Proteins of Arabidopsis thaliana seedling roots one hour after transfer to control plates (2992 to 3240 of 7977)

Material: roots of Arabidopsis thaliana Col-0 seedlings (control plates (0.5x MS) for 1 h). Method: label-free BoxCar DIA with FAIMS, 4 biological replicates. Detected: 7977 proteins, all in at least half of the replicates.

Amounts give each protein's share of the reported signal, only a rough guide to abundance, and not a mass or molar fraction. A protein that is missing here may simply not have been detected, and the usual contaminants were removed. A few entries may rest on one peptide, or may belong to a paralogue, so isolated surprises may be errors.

Id	Description	Abundance (ppm)	Seen in
BSK6	Serine/threonine-protein kinase BSK6	48	4/4
ADNT1	Mitochondrial adenine nucleotide transporter ADNT1	48	4/4
AT1G52730	Transducin/WD40 repeat-like superfamily protein	48	4/4
At4g16180	transmembrane protein	47	4/4
KIN14B	Kinesin-like protein KIN-14B	47	4/4
At1g02890	AAA-type ATPase family protein	47	4/4
4CL2	4-coumarate--CoA ligase 2	47	4/4
RFC1	Replication factor C subunit 1	47	4/4
AT3G20890	RNA-binding (RRM/RBD/RNP motifs) family protein	47	3/4
SOT8	Cytosolic sulfotransferase 8	47	4/4
RBX1A	RING-box protein 1a	47	4/4
JMJ14	Lysine-specific demethylase JMJ14	47	4/4
NUDT19	Nudix hydrolase 19, chloroplastic	47	4/4
CBL1	Calcineurin B-like protein 1	47	4/4
At2g20490	H/ACA ribonucleoprotein complex subunit 3-like protein	47	4/4
CKX4	Cytokinin dehydrogenase 4	47	4/4
At2g31725	FAM136A-like protein (DUF842)	47	4/4
At4g12590	ER membrane protein complex subunit-like protein (Protein of unknown function DUF106%2C transmembrane)	47	4/4
ABCA2	ABC transporter A family member 2	47	4/4
RABA2A	Ras-related protein RABA2a	47	4/4
BRIX1-2	Ribosome biogenesis protein BRX1 homolog 2	47	4/4
MORF9	Multiple organellar RNA editing factor 9, chloroplastic	47	4/4
AT1G19140.1	ubiquinone biosynthesis COQ9-like protein	47	4/4
AT5G01650	Tautomerase/MIF superfamily protein	47	4/4
RFC5	Replication factor C subunit 5	47	4/4
UNI	Disease resistance protein UNI	47	4/4
STP4	Sugar transport protein 4	47	4/4
RS31A/RS31	Serine/arginine-rich splicing factor RS31A	47	4/4
FIM5	Fimbrin-5	47	4/4
PPI1	Proton pump-interactor 1	47	4/4
AT1G20225.1	Thioredoxin superfamily protein	47	4/4
XPT	Xylulose 5-phosphate/phosphate translocator, chloroplastic	47	4/4
CKL8	Casein kinase 1-like protein 8	47	4/4
AT3G27930	beta-galactosidase	47	4/4
PWP2	Periodic tryptophan protein 2	47	4/4
JMJ21	Lysine-specific demethylase JMJ21	47	4/4
At5g64400	CHCH domain protein	47	4/4
HAG2	Histone acetyltransferase type B catalytic subunit	47	4/4
RH8	DEAD-box ATP-dependent RNA helicase 8	47	4/4
AT4G22285	Ubiquitin C-terminal hydrolases superfamily protein	47	4/4
ABCC5	ABC transporter C family member 5	47	4/4
At4g29710	Alkaline-phosphatase-like family protein	47	4/4
MSSP1	Monosaccharide-sensing protein 1	47	4/4
NIFU5	NifU-like protein 5, mitochondrial	47	4/4
UGT76C4	UDP-glycosyltransferase 76C4	47	4/4
DSEL	Phospholipase A1-IIgamma	46	4/4
At1g04970	Putative BPI/LBP family protein At1g04970	46	4/4
FTA	Protein farnesyltransferase/geranylgeranyltransferase type-1 subunit alpha	46	4/4
AGM1	Arabinogalactan O-methyltransferase 1	46	4/4
IMPA6	Importin subunit alpha-6	46	4/4
At2g23370	cyclin delta-3	46	4/4
At5g42470	BRCA1-A complex subunit BRE-like protein	46	4/4
MDH2	Malate dehydrogenase 2, cytoplasmic	46	4/4
ITPK4	Inositol 1,3,4-trisphosphate 5/6-kinase 4	46	4/4
JAL9	Jacalin-related lectin 9	46	4/4
At2g18330	AAA-type ATPase family protein	46	4/4
RLP51	Receptor-like protein 51	46	4/4
At5g03590	GDSL esterase/lipase At5g03590	46	4/4
TOM7-1	Mitochondrial import receptor subunit TOM7-1	46	4/4
AT1G64650	Major facilitator superfamily protein	46	4/4
At3g62450	DNA mismatch repair protein	46	3/4
CID6	Polyadenylate-binding protein-interacting protein 6	46	4/4
At5g13850	Nascent polypeptide-associated complex subunit alpha-like protein 3	46	4/4
LEC	Lectin-like protein LEC	46	4/4
PUR3	Phosphoribosylglycinamide formyltransferase, chloroplastic	46	4/4
At4g26390	Probable pyruvate kinase, cytosolic isozyme	46	4/4
TOM2AH2	Tetraspanin-18	46	4/4
AT5G66200.1	armadillo repeat only 2	46	4/4
HIPP20	Heavy metal-associated isoprenylated plant protein 20	46	4/4
AT1G56700	Peptidase C15%2C pyroglutamyl peptidase I-like protein	46	4/4
ACBP4	Acyl-CoA-binding domain-containing protein 4	46	4/4
AT5G45500.1	RNI-like superfamily protein	46	4/4
RPL12C	Large ribosomal subunit protein uL11x	46	4/4
FLS5	Probable flavonol synthase 5	46	4/4
AT3G15410	Leucine-rich repeat (LRR) family protein	45	4/4
At3g15800	Glycosyl hydrolase superfamily protein	45	4/4
ATS3B	Embryo-specific protein ATS3B	45	4/4
atpE	ATP synthase epsilon chain, chloroplastic	45	4/4
SKIP16	F-box protein SKIP16	45	4/4
VTC4	Inositol-phosphate phosphatase	45	4/4
At1g30440	BTB/POZ domain-containing protein At1g30440	45	4/4
PAP15	Purple acid phosphatase 15	45	4/4
BSL1	Serine/threonine-protein phosphatase BSL1	45	4/4
psbB	Photosystem II CP47 reaction center protein	45	4/4
At1g76200	NADH dehydrogenase [ubiquinone] 1 beta subcomplex subunit 2	45	4/4
AT1G30240	proline-%2C glutamic acid/leucine-rich protein	45	4/4
HEMB1	Delta-aminolevulinic acid dehydratase 1, chloroplastic	45	4/4
BAT1	Brassinosteroid-related acyltransferase 1	45	4/4
At3g45870	WAT1-related protein At3g45870	45	4/4
SMD1B	Small nuclear ribonucleoprotein SmD1b	45	4/4
F3H	Naringenin,2-oxoglutarate 3-dioxygenase	45	4/4
At1g51035	Uncharacterized protein	45	4/4
CLPB3	Chaperone protein ClpB3, chloroplastic	45	4/4
DSK2A	Ubiquitin domain-containing protein DSK2a	45	4/4
At5g10780	ER membrane protein complex subunit-like protein	45	4/4
SQS1	Squalene synthase 1	45	4/4
At1g77670	Pyridoxal phosphate (PLP)-dependent transferases superfamily protein	45	4/4
At4g17260	Lactate/malate dehydrogenase family protein	45	4/4
OEP80	Outer envelope protein 80, chloroplastic	45	4/4
At2g41490	UDP-glcnac-adolichol phosphate glcnac-1-p-transferase	45	4/4
DHNAT1	1,4-dihydroxy-2-naphthoyl-CoA thioesterase 1	45	4/4
PRS5	Ribose-phosphate pyrophosphokinase 5, chloroplastic	45	4/4
ARD1	Acireductone dioxygenase 1	45	4/4
TAF5	Transcription initiation factor TFIID subunit 5	45	4/4
At5g10770	Aspartyl protease family protein At5g10770	45	4/4
FY	Flowering time control protein FY	45	4/4
PMAT1	Phenolic glucoside malonyltransferase 1	45	4/4
PUB4	U-box domain-containing protein 4	45	4/4
CASP4	Casparian strip membrane protein 4	45	4/4
APS1	Glucose-1-phosphate adenylyltransferase small subunit, chloroplastic	45	4/4
TOM20-3	Mitochondrial import receptor subunit TOM20-3	45	4/4
EMB1187	Probable ethanolamine kinase	45	4/4
At2g04865	Protein MAIN-LIKE 2	45	4/4
AHL6	AT-hook motif nuclear-localized protein 6	45	4/4
FRO2	Ferric reduction oxidase 2	45	4/4
PDC2	Pyruvate decarboxylase 2	45	4/4
SSL3	Protein STRICTOSIDINE SYNTHASE-LIKE 3	45	4/4
AT3G08960	ARM repeat superfamily protein	45	4/4
CYP59	Peptidyl-prolyl cis-trans isomerase CYP59	45	4/4
AT1G21000	PLATZ transcription factor family protein	45	3/4
AT1G61990.1	Mitochondrial transcription termination factor family protein	45	4/4
RPL5	Large ribosomal subunit protein uL5c	45	4/4
At1g61730	Probable transcription factor At1g61730	45	4/4
TGA1	Transcription factor TGA1	45	4/4
AT4G08320	Tetratricopeptide repeat (TPR)-like superfamily protein	45	4/4
DEGP7	Protease Do-like 7	45	4/4
IPP2	Isopentenyl-diphosphate Delta-isomerase II, chloroplastic	45	4/4
TIM8	Mitochondrial import inner membrane translocase subunit TIM8	45	4/4
CPX1	Coproporphyrinogen-III oxidase 1, chloroplastic	45	4/4
RRA3	Arabinosyltransferase RRA3	45	4/4
COG1	Conserved oligomeric Golgi complex subunit 1	45	4/4
PDC3	Pyruvate decarboxylase 3	45	4/4
SH3P2	SH3 domain-containing protein 2	45	4/4
At1g52360	Coatomer subunit beta'-2	45	4/4
IPK2b	Inositol polyphosphate multikinase beta	44	4/4
PEX11C	Peroxisomal membrane protein 11C	44	4/4
At2g19130	G-type lectin S-receptor-like serine/threonine-protein kinase At2g19130	44	4/4
AT1G24560.1	paramyosin	44	4/4
GSL-OH	Probable 2-oxoacid dependent dioxygenase	44	4/4
At1g09150	pseudouridine synthase and archaeosine transglycosylase (PUA) domain-containing protein	44	4/4
psbA	Photosystem II protein D1	44	4/4
At5g21060	Glyceraldehyde-3-phosphate dehydrogenase-like family protein	44	4/4
GSTL2	Glutathione S-transferase L2, chloroplastic	44	4/4
OFUT1	O-fucosyltransferase 1	44	4/4
RTM2	Protein RESTRICTED TEV MOVEMENT 2	44	4/4
LRR-RLK	Probable leucine-rich repeat receptor-like serine/threonine-protein kinase At3g14840	44	4/4
rpl14	Large ribosomal subunit protein uL14c	44	4/4
SIP1-1	Aquaporin SIP1-1	44	4/4
OSCA1.3	Hyperosmolality-gated Ca2+ permeable channel 1.3	44	4/4
GET3C	ATPase GET3C	44	4/4
CRK30	Putative cysteine-rich receptor-like protein kinase 30	44	4/4
RZ1A	Glycine-rich RNA-binding protein RZ1A	44	4/4
AT5G59480	Haloacid dehalogenase-like hydrolase (HAD) superfamily protein	44	4/4
SYN4	Sister chromatid cohesion 1 protein 4	44	4/4
FTSHI2	Probable inactive ATP-dependent zinc metalloprotease FTSHI 2, chloroplastic	44	4/4
RAF24	RAF-like serine/threonine-protein kinase 24	44	4/4
AT3G23570.1	alpha/beta-Hydrolases superfamily protein	44	4/4
At2g47060	Probable receptor-like protein kinase At2g47060	44	4/4
AHL27	AT-hook motif nuclear-localized protein 27	44	4/4
LIP5	Protein HOMOLOG OF MAMMALIAN LYST-INTERACTING PROTEIN 5	44	4/4
CASP2	Casparian strip membrane protein 2	44	4/4
EXA1	Protein ESSENTIAL FOR POTEXVIRUS ACCUMULATION 1	44	4/4
UKL4	Uridine kinase-like protein 4	44	4/4
At1g06620	1-aminocyclopropane-1-carboxylate oxidase homolog 1	44	4/4
AT2G45510.1	cytochrome P450%2C family 704%2C subfamily A%2C polypeptide 2	44	4/4
At4g01897	dihydroorotate dehydrogenase	44	4/4
At1g15230	Uncharacterized protein	44	4/4
OFUT39	O-fucosyltransferase 39	44	4/4
At3g53100	GDSL esterase/lipase At3g53100	44	4/4
AT3G56820	RmlC-type cupin	44	4/4
At2g25310	ER membrane protein complex subunit-like protein (DUF2012)	44	4/4
At4g29120	Probable 3-hydroxyisobutyrate dehydrogenase-like 1, mitochondrial	44	4/4
CSU2	Protein COP1 SUPPRESSOR 2	44	4/4
AT5G17710.1	Co-chaperone GrpE family protein	44	4/4
petC	Cytochrome b6-f complex iron-sulfur subunit, chloroplastic	44	4/4
GPDHC1	Glycerol-3-phosphate dehydrogenase [NAD(+)] GPDHC1, cytosolic	44	4/4
CYC1-2	Cytochrome c1 2, heme protein, mitochondrial	44	4/4
MOS11	Protein MODIFIER OF SNC1 11	44	4/4
GSTU27	Glutathione S-transferase U27	44	4/4
GT-2	Trihelix transcription factor GT-2	44	4/4
LFG2	Protein LIFEGUARD 2	44	4/4
At3g03060	P-loop containing nucleoside triphosphate hydrolases superfamily protein	44	4/4
AT4G17100.1	poly(U)-specific endoribonuclease-B protein	44	4/4
ICP55	Intermediate cleaving peptidase 55, mitochondrial	44	4/4
CKA3	Casein kinase II subunit alpha-3	44	4/4
AT1G21440	Phosphoenolpyruvate carboxylase family protein	44	4/4
SKP1B	SKP1-like protein 1B	44	4/4
GB1	Guanine nucleotide-binding protein subunit beta	44	4/4
TSB2	Tryptophan synthase beta chain 2, chloroplastic	43	4/4
AT3G47560	alpha/beta-Hydrolases superfamily protein	43	4/4
AT3G51270	protein serine/threonine kinase	43	4/4
VIP2	Probable NOT transcription complex subunit VIP2	43	4/4
TUN	UDP-glycosyltransferase TURAN	43	4/4
RGTB1	Geranylgeranyl transferase type-2 subunit beta 1	43	4/4
At3g04500	RNA-binding (RRM/RBD/RNP motifs) family protein	43	4/4
ECH2	Enoyl-CoA hydratase 2, peroxisomal	43	4/4
GCD1	Small ribosomal subunit protein mS75	43	4/4
BXL4	Beta-D-xylosidase 4	43	4/4
QS	Quinolinate synthase, chloroplastic	43	4/4
CPSF100	Cleavage and polyadenylation specificity factor subunit 2	43	4/4
PIP1.4	Probable aquaporin PIP1-4	43	4/4
AT3G14630.1	cytochrome P450%2C family 72%2C subfamily A%2C polypeptide 9	43	4/4
At1g72500	inter alpha-trypsin inhibitor%2C heavy chain-like protein	43	4/4
ND4	NADH-ubiquinone oxidoreductase chain 4	43	4/4
AT3G18240	Ribosomal protein S24/S35	43	4/4
AT5G10700.1	Peptidyl-tRNA hydrolase II (PTH2) family protein	43	4/4
MAP65-7	65-kDa microtubule-associated protein 7	43	4/4
PDS	15-cis-phytoene desaturase, chloroplastic/chromoplastic	43	4/4
SDC	Serine decarboxylase	43	4/4
At3g08680	Probable inactive receptor kinase At3g08680	43	4/4
At2g44050	6,7-dimethyl-8-ribityllumazine synthase, chloroplastic	43	4/4
AT5G42090.1	Lung seven transmembrane receptor family protein	43	4/4
PAP9	Probable plastid-lipid-associated protein 9, chloroplastic	43	4/4
MFP2	Peroxisomal fatty acid beta-oxidation multifunctional protein MFP2	43	4/4
AT1G63810	nucleolar protein	43	4/4
AT3G07300	NagB/RpiA/CoA transferase-like superfamily protein	43	4/4
OSCA2.4	Hyperosmolality-gated Ca2+ permeable channel 2.4	43	4/4
URH2	Probable uridine nucleosidase 2	43	4/4
CYB561B	Transmembrane ascorbate ferrireductase 2	43	4/4
At5g67220	FMN-linked oxidoreductases superfamily protein	43	4/4
SYNO	Asparagine--tRNA ligase, chloroplastic/mitochondrial	43	4/4
TGD2	Protein TRIGALACTOSYLDIACYLGLYCEROL 2, chloroplastic	43	4/4
At5g62930	GDSL esterase/lipase At5g62930	43	4/4
MLO12	MLO-like protein 12	43	4/4
DIR7	Dirigent protein 7	43	3/4
At1g20760	Calcium-binding EF hand family protein	43	4/4
At5g64090	hyccin	43	4/4
TIC110	Protein TIC110, chloroplastic	43	4/4
At2g05830	Methylthioribose-1-phosphate isomerase	43	4/4
At3g07660	flocculation protein (DUF1296)	43	4/4
CSLA2	Glucomannan 4-beta-mannosyltransferase 2	43	4/4
GRXC1	Glutaredoxin-C1	43	4/4
RBOHA	Respiratory burst oxidase homolog protein A	43	4/4
At5g41330	BTB/POZ domain-containing protein At5g41330	43	4/4
AT5G44730	Haloacid dehalogenase-like hydrolase (HAD) superfamily protein	43	4/4
THF1	Protein THYLAKOID FORMATION 1, chloroplastic	43	4/4
At1g69460	Transmembrane emp24 domain-containing protein p24delta10	43	4/4
CCS	Copper chaperone for superoxide dismutase, chloroplastic/cytosolic	43	4/4
SUVR5	Histone-lysine N-methyltransferase SUVR5	43	4/4
TIM17-2	Mitochondrial import inner membrane translocase subunit TIM17-2	43	4/4
ABCF4	ABC transporter F family member 4	43	4/4
CYP71B7	Cytochrome P450 71B7	43	4/4
NHX1	Sodium/hydrogen exchanger 1	43	4/4
AT1G06720	P-loop containing nucleoside triphosphate hydrolases superfamily protein	43	4/4
FIE	Polycomb group protein FERTILIZATION-INDEPENDENT ENDOSPERM	42	3/4
HHT1	Omega-hydroxypalmitate O-feruloyl transferase	42	4/4
At1g06840	Probable LRR receptor-like serine/threonine-protein kinase At1g06840	42	4/4
AT5G16520.1	transmembrane protein	42	4/4
At2g32600	hydroxyproline-rich glycoprotein family protein	42	4/4